## Felis catus Splicing factor 3b subunit 1 (SF3B1)

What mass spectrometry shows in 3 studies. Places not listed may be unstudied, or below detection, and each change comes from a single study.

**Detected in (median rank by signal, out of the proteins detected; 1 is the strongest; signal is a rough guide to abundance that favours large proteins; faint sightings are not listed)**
- adipose tissue | no. 160 of 350 (1 study)
- connective tissue | no. 380 of 1800 (1 study)
- oocytes | no. 530 of 3200 (1 study)
- renal medulla | no. 600 of 2400 (1 study)
- renal cortex | no. 980 of 2600 (1 study)